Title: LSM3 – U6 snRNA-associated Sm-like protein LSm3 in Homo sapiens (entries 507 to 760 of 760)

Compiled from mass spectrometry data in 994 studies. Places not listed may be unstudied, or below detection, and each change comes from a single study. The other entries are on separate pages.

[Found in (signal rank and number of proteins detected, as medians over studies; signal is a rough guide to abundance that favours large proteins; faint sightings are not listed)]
  LS1034 cells	rank 2900 of 7900 (1 study)
  anterior lens capsule	rank 2500 of 5500 (1 study)
  placental villi (Homo sapiens with Zika virus)	rank 1900 of 3200 (1 study)
  KMS-34 cells	rank 2300 of 4700 (1 study)
  U937 cells	rank 2400 of 5400 (6 studies, 1000 to 4500)
  293T cells	rank 2500 of 5400 (2 studies, 1300 to 3600)
  LM3 cells	rank 2400 of 5300 (1 study)
  92-1 cells	rank 1800 of 2900 (1 study)
  SGBS preadipocytes	rank 1700 of 2600 (1 study)
  macrophages	rank 2100 of 3900 (1 study)
  interventricular septum	rank 2500 of 5400 (1 study)
  renal proximal tubular epithelial cells (Homo sapiens with BK polyomavirus)	rank 3000 of 7500 (1 study)
  ovarian carcinoma	rank 2300 of 4400 (1 study)
  heart left ventricle	rank 2500 of 5500 (3 studies, 1600 to 3800)
  glioblastoma tumor	rank 1900 of 3100 (1 study)
  diffuse intrinsic pontine glioma cells	rank 2200 of 4100 (1 study)
  intestine	rank 1800 of 2600 (1 study)
  cortical organoids	rank 2200 of 4100 (4 studies, 600 to 2800)
  craniopharyngioma	rank 2100 of 3600 (1 study)
  SK-MEL-147 cells	rank 3200 of 8000 (1 study)
  SKOV3-IP1 cells	rank 2800 of 6300 (1 study)
  left atrium	rank 2600 of 5300 (1 study)
  A549-ACE2 cells (Homo sapiens with Severe acute respiratory syndrome-related coronavirus)	rank 2700 of 5700 (1 study)
  adipocytes	rank 2200 of 3700 (2 studies, 2000 to 2300)
  CA1 region of hippocampus	rank 2600 of 5300 (1 study)
  temporal lobe	rank 2200 of 3800 (1 study)
  bile duct	rank 2400 of 4600 (1 study)
  LS174T cells	rank 2500 of 4700 (2 studies, 1400 to 3500)
  OMM2.3 cells	rank 2100 of 3300 (1 study)
  exocrine pancreas parenchyma	rank 2800 of 5900 (1 study)
  SK-MEL-28 cells	rank 3000 of 7000 (2 studies, 1800 to 4200)
  ECRF24 cells	rank 2100 of 3300 (1 study)
  urothelial tumor cells	rank 2200 of 3700 (1 study)
  SNU-C5 cells (Homo sapiens with Escherichia coli)	rank 3500 of 9100 (1 study)
  granulosa cells	rank 2500 of 4600 (1 study)
  Tig120 fibroblasts	rank 2100 of 3500 (1 study)
  CD4+ CAR-T cells	rank 2600 of 5100 (1 study)
  internal thoracic artery endothelial cells	rank 2000 of 3000 (1 study)
  SNU-C5 cells	rank 3300 of 8000 (1 study)
  urothelial tumoroids	rank 2300 of 3800 (1 study)
  AC16 cells (Homo sapiens with Severe acute respiratory syndrome coronavirus 2)	rank 2400 of 4400 (1 study)
  placental villi	rank 2100 of 3200 (1 study)
  myoblasts	rank 2100 of 3400 (1 study)
  iris	rank 1900 of 2800 (1 study)
  gingival fibroblasts (Homo sapiens with Human alphaherpesvirus 1)	rank 2700 of 5200 (1 study)
  hippocampus	rank 2700 of 5300 (1 study)
  SiHa cells (Homo sapiens with Human papillomavirus type 16)	rank 2300 of 3900 (1 study)
  Caco-2 cells (Homo sapiens with Severe acute respiratory syndrome coronavirus 2)	rank 2700 of 5100 (4 studies, 2400 to 3500)
  Caco-2 cells	rank 2600 of 4900 (6 studies, 1100 to 3400)
  MCF7-TR cells	rank 2100 of 3100 (1 study)
  RH36 cells	rank 2400 of 4300 (1 study)
  KM12C cells	rank 3100 of 6800 (1 study)
  SK-N-SH cells (Homo sapiens with Severe acute respiratory syndrome coronavirus 2)	rank 2600 of 4600 (1 study)
  right atrium	rank 2800 of 5200 (2 studies, 2300 to 3200)
  SQ20B cells	rank 2200 of 3200 (1 study)
  urothelial cells (Homo sapiens with BK polyomavirus)	rank 3300 of 7500 (1 study)
  paraganglioma	rank 2300 of 3500 (1 study)
  mesenchymal stem cells	rank 3100 of 6300 (3 studies, 1200 to 3200)
  Calu-3 cells (Homo sapiens with Severe acute respiratory syndrome coronavirus 2)	rank 3300 of 7400 (3 studies, 380 to 4800)
  patient-derived tumoroids	rank 3200 of 6600 (1 study)
  Huh7 cells (Homo sapiens with Severe acute respiratory syndrome coronavirus 2)	rank 3000 of 5900 (2 studies, 2400 to 3700)
  cancer-associated fibroblasts	rank 3200 of 6700 (2 studies, 2200 to 4200)
  pericytes	rank 3200 of 6500 (1 study)
  BT-549 cells	rank 3100 of 5900 (4 studies, 1300 to 5000)
  urothelial cells	rank 3500 of 7500 (1 study)
  pleura	rank 3000 of 5500 (1 study)
  KYSE-270 cells	rank 3700 of 8300 (1 study)
  OKF6/TERT1 cells	rank 2600 of 4100 (1 study)
  differentiated neural progenitor cells	rank 3100 of 5900 (1 study)
  occipital artery	rank 2600 of 4200 (1 study)
  stem cell-derived cerebral organoids	rank 3100 of 5600 (1 study)
  foreskin fibroblasts	rank 3200 of 6000 (2 studies, 1800 to 4500)
  A549 cells (Homo sapiens with Human adenovirus C serotype 5)	rank 3100 of 5600 (1 study)
  BLM cells	rank 3600 of 7700 (1 study)
  TT cells	rank 3800 of 8100 (1 study)
  293T cells (Homo sapiens with Severe acute respiratory syndrome coronavirus 2)	rank 3700 of 7600 (1 study)
  skull bone marrow	rank 2800 of 4300 (1 study)
  pancreatic neuroendocrine neoplasm	rank 3500 of 7000 (1 study)
  ARPE-19 cells	rank 3500 of 6600 (2 studies, 1700 to 5200)
  cultured cancer cells	rank 3900 of 8300 (1 study)
  Hs 578T cells	rank 3200 of 5500 (1 study)
  temporal cortex	rank 3200 of 5300 (1 study)
  pancreatic stroma	rank 3200 of 5300 (1 study)
  RPTEC/TERT1 cells	rank 2800 of 4000 (1 study)
  1BR3-hTERT cells	rank 3800 of 7400 (1 study)
  LNCaP AI cells	rank 3700 of 6700 (1 study)
  SU.86.86 cells	rank 4000 of 7900 (1 study)
  A673 cells	rank 3600 of 6300 (1 study)
  ML-2 cells	rank 3500 of 5800 (1 study)
  nasal epithelium ALI culture (Homo sapiens with Severe acute respiratory syndrome coronavirus 2)	rank 3000 of 4300 (1 study)
  pancreatic tumor	rank 4100 of 8200 (2 studies, 3500 to 4700)
  endothelial cells	rank 3000 of 4300 (1 study)
  HMy2.C1R cells	rank 4000 of 7700 (1 study)
  tumor	rank 3600 of 6200 (1 study)
  COR-L24 cells	rank 4300 of 8500 (1 study)
  prefrontal cortex	rank 3400 of 5100 (2 studies, 990 to 5800)
  colorectal cancer organoids	rank 3800 of 6300 (2 studies, 3200 to 4400)
  GP2d cells	rank 3700 of 6200 (1 study)
  cervical squamous cell carcinoma cells	rank 3800 of 6300 (1 study)
  valve interstitial cells	rank 4200 of 7600 (1 study)
  A549 cells (Homo sapiens with Severe acute respiratory syndrome coronavirus 2)	rank 3700 of 6000 (2 studies, 2600 to 4900)
  liver spheroids	rank 3700 of 5900 (1 study)
  cancer cell lines	rank 4100 of 6900 (2 studies, 4000 to 4200)
  glioma stem cells	rank 4500 of 8500 (2 studies, 2800 to 6200)
  SCaBER cells	rank 3700 of 5400 (1 study)
  Ewing sarcoma xenograft tumors (Homo sapiens with Mus musculus)	rank 3800 of 5600 (1 study)
  Huh7 cells (Homo sapiens with SARS coronavirus)	rank 4100 of 6500 (1 study)
  HFFF-TERT fibroblasts (Homo sapiens with Vaccinia virus)	rank 4200 of 6900 (2 studies, 3800 to 4700)
  HFFF-TERT fibroblasts	rank 4300 of 6900 (2 studies, 3900 to 4700)
  iPSC-derived neuronal cells	rank 4500 of 7600 (1 study)
  trophectoderm-like cells	rank 5000 of 8600 (1 study)
  placenta barrier model	rank 4500 of 7000 (1 study)
  colon cancer cells	rank 4200 of 6100 (1 study)
  SW1990 cells	rank 4600 of 7000 (1 study)
  kidney tubulointerstitium	rank 4600 of 6800 (1 study)
  fibroblasts (Homo sapiens with Human betaherpesvirus 5)	rank 4700 of 6900 (1 study)
  HFFF-TERT fibroblasts (Homo sapiens with Human betaherpesvirus 5)	rank 5100 of 7800 (1 study)
  kidney tubular epithelial cells	rank 5600 of 9200 (1 study)
  embryoid bodies	rank 4900 of 7200 (1 study)
  NALM-6 cells	rank 5300 of 8100 (1 study)
  A-498 cells	rank 5100 of 7400 (1 study)
  iPSC-derived retinal pigment epithelium	rank 5200 of 7600 (1 study)
  KBM-7 cells	rank 5300 of 7500 (1 study)
  MEL202 R625G-DEG cells	rank 5400 of 7900 (1 study)
  iPSC-derived neural cells	rank 5600 of 8300 (1 study)

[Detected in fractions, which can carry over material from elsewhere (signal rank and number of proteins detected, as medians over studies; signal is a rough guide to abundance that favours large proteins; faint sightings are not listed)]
  MDA-MB-231 cells, membranes	rank 200 of 4300 (1 study)
  MDA-MB-231 cells, nucleus	rank 220 of 4600 (1 study)
  BEAS-2B cells, nucleus	rank 270 of 3600 (1 study)
  SW480 cells, culture medium	rank 320 of 5100 (1 study)
  U2OS cells, chromatin	rank 270 of 3600 (2 studies, 260 to 290)
  HEK293 cells, nucleoplasm	rank 330 of 4000 (1 study)
  IMR-90 cells, soluble fraction	rank 480 of 7100 (1 study)
  MCF-7 cells, culture medium	rank 150 of 580 (1 study)
  MDA-MB-231 cells, cytosol	rank 420 of 4200 (1 study)
  BLaER1 cells, chromatin	rank 440 of 4800 (1 study)
  HD-MB03 cells, nucleus	rank 350 of 2200 (1 study)
  THP-1 macrophages, culture medium	rank 260 of 1200 (1 study)
  colorectal cancer organoids, culture medium	rank 490 of 3700 (1 study)
  U2OS cells, nucleus	rank 450 of 3100 (1 study)
  MM.1S cells, cell surface	rank 440 of 2900 (1 study)
  fetal cortex cerebroids, cellular CHAPS-soluble fraction	rank 430 of 2700 (1 study)
  breast cancer cell lines, culture medium	rank 330 of 1500 (1 study)
  LS1034 cells, culture medium	rank 650 of 5700 (1 study)
  foreskin fibroblasts, nucleus	rank 580 of 4500 (1 study)
  U2OS cells, microtubule-enriched residue	rank 510 of 2800 (1 study)
  engineered vascular tissue, soluble extract	rank 930 of 8100 (1 study)
  fetal cortex cerebroids, insoluble extracellular matrix fraction	rank 580 of 2500 (1 study)
  THP-1 cells, culture medium	rank 560 of 2000 (1 study)
  engineered vascular tissue, ECM-enriched extract (guanidine)	rank 1200 of 7800 (1 study)
  HEK293 cells, mitochondria	rank 1200 of 7000 (2 studies, 680 to 1600)
  neuroblastoma xenograft, plasma membrane	rank 940 of 4400 (1 study)
  fetal cortex cerebroids, soluble ECM fraction	rank 760 of 2800 (1 study)
  brain microvascular endothelial cells, extracellular vesicles	rank 810 of 2900 (1 study)
  HEK293F cells, cytosol	rank 860 of 2900 (1 study)
  HEK293 cells, Sarkosyl-soluble fraction	rank 930 of 3300 (1 study)
  HEK293 cells, cytosol	rank 1000 of 3500 (1 study)
  retina, lysis buffer extract	rank 1200 of 4400 (1 study)
  HEK293 cells, soluble fraction	rank 1200 of 4300 (1 study)
  A549 cells, late endosomes (Homo sapiens with Influenza A virus)	rank 1800 of 7200 (1 study)
  A549 cells, early endosomes (Homo sapiens with Influenza A virus)	rank 2200 of 7400 (1 study)

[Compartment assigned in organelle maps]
  nucleus	NCI-H2009 cells, SGBS preadipocytes, U2OS cells, HCT116 cells, CFBE41o- cells

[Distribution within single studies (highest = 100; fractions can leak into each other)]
  haematopoietic and lymphoid cancer cell lines 100, prostate cancer cell lines 70, bone cancer cell lines 69, esophagus cancer cell lines 69, down to thyroid cancer cells 35
  MDA-MB-415 cells 100, MCF7 cells 42, HCC1937 cells 29, BT-20 cells 15, down to T47D cells 4
  SET-2 cells 100, SD-1 cells 87, EOL-1 cells 86, MOLM-13 cells 80, down to ML-2 cells 27
  Jurkat cells 100, HEK293T cells 74, CAL-33 cells 48, SK-N-AS cells 45
  Hep3B cells 100, PH5CH hepatocytes 87, SNU-387 cells 85, HLE cells 84, down to PLC/PRF/5 cells 20
  K562 cells 100, A431 cells 49, NCI-H2030 cells 49, NCI-H1975 cells 45, down to BLM cells 20
  PH5CH-LTm cells 100, PH5CM-LTb1 cells 100, Hep3B cells 96, PH5CH cells 83, down to PLC/PRF/5 cells 19
  astrocytes 100, GIN28 cells 83, GIN8 cells 83, GIN31 cells 34
  gastric tumor tissue immune cells 100, gastric tumor tissue 53, gastric tumor stroma 45
  fractions of MDA-MB-231 cells: large extracellular vesicles 100, blebbisomes 59, motile vesicles 56, small extracellular vesicles 34

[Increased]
  NS1 G184R vs NS1 G184 virus (dsRNA-binding mutant, F103/M106 background), in human A549 cells: 1.7-fold (n=6)
  doxycycline-induced EWSR1-FLI1 knockdown vs untreated, in human A673 Ewing sarcoma cells with doxycycline-inducible EWSR1-FLI1 shRNA: 1.6-fold (n=3)
  urban particulate matter (125 µg/mL, 24 h) vs unexposed, in cytoplasmic fraction of human BEAS-2B bronchial epithelial cells: 4.1-fold (n=3)
  24 h after induction vs uninduced, both DMSO vehicle, in chromatin fraction of human BLaER1 cells: 1.8-fold (n=3)
  invasive carcinoma vs FOXJ1-negative epithelium, in laser-microdissected epithelial cells from human fallopian tube lesions and high-grade serous carcinoma: 1.5-fold (n=6)
  cerebral amyloid angiopathy vs non-demented controls (Braak 0-3), in frontal cortex tissue homogenates from human donors: 1.7-fold (n=5)
  HSV-1 infection 72 h vs 0 h, in human gingival fibroblasts cultured in vitro: 1.5-fold (n=3)
  HNF4A DNA-binding domain deletion vs wild type, at day 16, in immature hepatocytes (day 16 of differentiation) derived from human embryonic stem cells: 1.5-fold (n=4)
  induced hepatocytes vs iPSCs, both control, in induced hepatocytes differentiated from human iPSCs in culture vs human induced pluripotent stem cells: 1.6-fold (n=5)
  day 8 vs day 0 of neuronal differentiation, in H9 human embryonic stem cells differentiating into induced neurons by NGN2 induction: 1.6-fold (n=2)
  day 10 vs day 0 of neuronal differentiation, in H9 human embryonic stem cells differentiating into induced neurons by NGN2 induction: 1.6-fold (n=2)
  day 12 vs day 0 of neuronal differentiation, in H9 human embryonic stem cells differentiating into induced neurons by NGN2 induction: 1.3-fold (n=2)
  iPSC 201B7 vs parental dermal fibroblasts, in human induced pluripotent stem cells 201B7 vs human dermal fibroblasts HDF1388 in culture: 3-fold (n=3)
  activation for 6 h vs unstimulated, in human Jurkat T cells: 1.7-fold (n=3)
  lymphocyte-rich hepatocellular carcinoma vs adjacent normal tissue, in formalin-fixed paraffin-embedded liver tissue from patients with hepatocellular carcinoma: 2.5-fold (n=13)
  3T3-L1A-derived extracellular vesicles (2 µg/ml, 48 h) vs untreated, in human MCF-7 breast cancer cells: 1.6-fold (n=9)
  formalin-fixed paraffin-embedded vs fresh frozen preservation, in WHO grade I meningioma tumour tissue from patients: 6-fold (n=8)
  10 µM TBBPA vs DMSO (8 days), in in vitro differentiated human SGBS adipocytes: 1.9-fold (n=4)
  10 µM TBBPS vs DMSO (8 days), in in vitro differentiated human SGBS adipocytes: 2.5-fold (n=4)
  10 µM TCBPA vs DMSO (8 days), in in vitro differentiated human SGBS adipocytes: 1.7-fold (n=4)
  heterozygous USP7 knockout vs wild type, differentiated, in human SH-SY5Y neuroblastoma cells: 1.7-fold (n=3)
  differentiated vs undifferentiated, wild type, in human SH-SY5Y neuroblastoma cells: 1.9-fold (n=3)
  synovial sarcoma vs undifferentiated pleomorphic sarcoma, in formalin-fixed paraffin-embedded soft tissue sarcoma tumours from patients: 1.8-fold (n=8)

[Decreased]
  osteogenic induction for 14 days vs growth medium (day 0), mock control cells, in human ASC/TERT1 adipose-derived mesenchymal stem cells carrying an empty vector: 1.6-fold (n=3)
  ML-792 (SUMOi) vs DMSO, 24 h after induction, in chromatin fraction of human BLaER1 cells: 1.5-fold (n=3)
  adipogenic differentiation (14 days) vs undifferentiated, in human bone marrow-derived mesenchymal stromal cells expanded in culture: 3.4-fold (n=5)
  prototypic OROV BeAn infection vs mock, in brain organoids derived from human induced pluripotent stem cells: 1.7-fold (n=3)
  cortical organoids (IDMA medium) vs undifferentiated iPSCs, in 10-week cortical organoids differentiated from human induced pluripotent stem cells vs human induced pluripotent stem cells (UCLiOO017-A-1 line): quantified only in iPSC (n=3)
  rosiglitazone vs solvent control, in adipocytes differentiated in culture from stromal vascular fraction cells of human subcutaneous adipose tissue: 2.1-fold (n=7)
  BI03058451 (1 µM, 24 h) vs DMSO, in human HEK293 cells: 1.3-fold (n=3)
  MG132 vs DMSO in cysteine-free medium, in human HEK293T cells: 1.9-fold (n=4)
  day 12 of hepatogenic differentiation vs day 0 undifferentiated, in human induced pluripotent stem cells undergoing hepatogenic differentiation: 2-fold (n=4)
  HNF4A SUMO consensus motif mutant (K365R, D367A) vs wild type, at day 9, in hepatic progenitor cells (day 9 of differentiation) derived from human embryonic stem cells: 1.7-fold (n=4)
  Ngn2-induced neurons (18 days) vs hiPSCs, in human hiPSC-derived Ngn2-induced neurons vs human hiPSCs: 2.5-fold (n=2)
  day 14 of neuronal induction vs undifferentiated iPSCs, in human iPSC-derived cells carrying doxycycline-inducible NGN2, cultured feeder-free: 1.6-fold (n=3)
  day 60 vs day 5 of maturation, cTnC D65A mutant, in human iPSC-derived cardiomyocytes: 2.6-fold (n=3)
  day 28 of neuronal differentiation vs undifferentiated iPSCs, in human KOLF2.1J iPSCs differentiated into neurons in culture: 2.2-fold (n=5)
  HSV-1 (MOI 1, 5 days) vs mock infection, in human iPSC-derived (KOLF2.1J) neurons differentiated for 21 days: 1.5-fold (n=3)
  apical-out suspension culture vs Matrigel culture, both in differentiation medium for 6 days, in human jejunal enteroids derived from adult stem cells: 1.7-fold (n=4)
  100 nM CG-428 (2 h) vs DMSO, in human KM-12 colorectal cancer cells: 1.7-fold (n=3)
  10 nM R1881 vs ethanol vehicle, in human LNCaP cells grown in charcoal-stripped serum medium: 1.6-fold (n=3)
  classical Hodgkin lymphoma cells vs small lymphocytic lymphoma cells, in laser-microdissected cells from FFPE lymph node tissue of a patient with composite lymphoma: 3.5-fold (n=4, technical repeats)
  palbociclib (7 days) vs DMSO, in serum-containing medium, in human MDA-MB-231 breast cancer cells: 1.7-fold (n=2)
  palbociclib (7 days) vs DMSO, serum-free medium for the last 24 h, in human MDA-MB-231 breast cancer cells: 1.3-fold (n=3)
  wheldone (1 µM, 24 h) vs DMSO, in human OV231 ovarian cancer cells: 1.6-fold (n=3)
  wheldone (1 µM, 24 h) vs DMSO, in human OVCAR3 ovarian cancer cells: 1.6-fold (n=3)
  PC3 prostate cancer cells vs benign RWPE-1 cells, both in MEM, in human PC3 prostate cancer cells vs human RWPE-1 benign prostate epithelial cells: 1.8-fold (n=3)
  day 18 vs day 0 of neuronal induction, 3D culture, in human ReNcell neural stem cells differentiated into neurons: 1.6-fold (n=2)
  2 days after wounding vs 1 day after wounding, in full-thickness skin biopsies from leg wounds of healthy older adults: 1.8-fold (n=14)
  7 days after wounding vs 1 day after wounding, in full-thickness skin biopsies from leg wounds of healthy older adults: 1.6-fold (n=14)
  Semliki Forest virus infection vs mock, in human THP-1 cells: 2.6-fold (n=4)
  TNF plus cycloheximide (4 h) vs before treatment, in culture supernatant of human THP-1 cells: 1.9-fold (n=4)
  TNF plus cycloheximide (24 h) vs before treatment, in culture supernatant of human THP-1 cells: 2.9-fold (n=4)
  temozolomide for 3 days vs untreated, in human U251 glioblastoma cells under continuous temozolomide treatment: 3.4-fold (n=5)
  temozolomide for 6 days vs untreated, in human U251 glioblastoma cells under continuous temozolomide treatment: 10-fold (n=5)
  temozolomide for 10 days vs untreated, in human U251 glioblastoma cells under continuous temozolomide treatment: 5.9-fold (n=5)
  TBXT-inhibiting DARPin D4 vs control DARPin E3_5, both with non-targeting sgRNA, in human UM-Chor1 chordoma cells expressing Cas9: 1.7-fold (n=3)

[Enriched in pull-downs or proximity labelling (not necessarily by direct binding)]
  m6A-methylated ARE probe vs unmethylated probe, in RNA probe (GGACU-UUAUU ARE motif) pull-downs from lysates of activated human T cells: 4.4-fold (n=4, technical repeats)
  nanoparticle set A enrichment vs no nanoparticles, in human cerebrospinal fluid peptides in the flow-through of mixed-mode anion exchange glycopeptide enrichment: quantified only in Nanoparticle A (n=2)
  Sid bait pull-down vs resin without bait, untreated cells, in Sid-bait resin pull-downs from human cultured cells: quantified only in untreated, Sid (n=3)
  Sid bait pull-down vs resin without bait, monensin-treated cells, in Sid-bait resin pull-downs from human cultured cells: quantified only in monensin, Sid (n=3)
  anti-FLAG (FLAG-TCF7L1) pull-down vs IgG control, in chromatin immunoprecipitates from doxycycline-induced human H9-TCF7L1 embryonic stem cells: quantified only in FLAG-TCF7L1 (n=3)
  RBM42-APEX2 pull-down vs parental control without APEX2, untreated, in streptavidin pull-downs of biotinylated nuclear proteins from human HCT116 cells: quantified only in RBM42-APEX2 untreated (n=3)
  RBM42-APEX2 pull-down vs parental control without APEX2, both etoposide-treated, in streptavidin pull-downs of biotinylated nuclear proteins from human HCT116 cells: quantified only in RBM42-APEX2 etoposide (n=3)
  UV crosslinked vs non-crosslinked, in poly(A) RNA-bound proteins from mitochondria isolated from 4-thiouridine-labelled human HEK293e cells: 3.7-fold (n=6)
  EHMT2-BirA*Flag pull-down vs BirA*Flag alone, in streptavidin pull-downs from human HEK293 cells: 6.9-fold (n=3)
  BirA*Flag-tLT330 pull-down vs BirA*Flag alone, in streptavidin pull-downs from human HEK293 cells: 6.1-fold (n=3)
  tLT330-BirA*Flag pull-down vs BirA*Flag alone, in streptavidin pull-downs from human HEK293 cells: 4.9-fold (n=3)
  GFP-WDFY2 pull-down vs GFP alone, in GFP-Trap pull-downs from human hTERT-RPE1 cells stably expressing GFP-WDFY2 vs GFP-Trap pull-downs from human hTERT-RPE1 cells stably expressing GFP: quantified only in GFP-WDFY2 (n=3)
  ATG7(2) pull-down vs empty vector pull-down, in anti-FLAG pull-downs from human Huh7 cells: quantified only in ATG7(2) bait (n=3)
  ERα-Flag BAR without doxycycline vs with doxycycline (ERα-Flag silenced), in anti-Flag BAR pull-downs from human MCF7-Tet-Off cells with inducible ERα-Flag: 53-fold (n=3)
  ERα BAR vs no-primary-antibody control, in BAR pull-downs from human MCF7 cells: quantified only in ERα BAR (n=3)
  5' cap0 dsRNA vs 5' hydroxyl dsRNA, in nucleic acid affinity pull-downs from lysates of human THP-1 cells: 3.4-fold (n=4)

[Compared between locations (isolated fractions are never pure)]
  nucleus vs cytoplasm in mock-infected cells, in Homo sapiens cultured cells: 4.7-fold higher (n=4)
  embryonic stem cells vs foreskin fibroblasts, in Homo sapiens: 2.1-fold higher (n=3)
  nuclear vs cytoplasmic fraction, mock-infected, in Homo sapiens foreskin fibroblasts: 7.2-fold higher (n=3)
  nuclear fraction vs cytoplasmic fraction, in Homo sapiens HEK293F cells: 3.6-fold higher (n=4)
  HepG2 cells vs PH5CH hepatocytes, in Homo sapiens: 3.4-fold lower (n=3)
  neurites vs somata, wild-type ZNF804A, in Homo sapiens iPSC-derived cortical neurons: 2-fold lower (n=5)
  MoVes vs small EVs, in extracellular vesicles from human MDA-MB-231 breast cancer cells: 1.7-fold higher (n=3)
  nucleus vs whole cell input, in human neural stem cells: 1.7-fold higher (n=4)
  skull vs vertebra, in Homo sapiens: 1.6-fold lower (n=15)
  extracellular vesicles vs whole cell lysate, in Homo sapiens trophectoderm stem cells: 1.8-fold lower (n=6)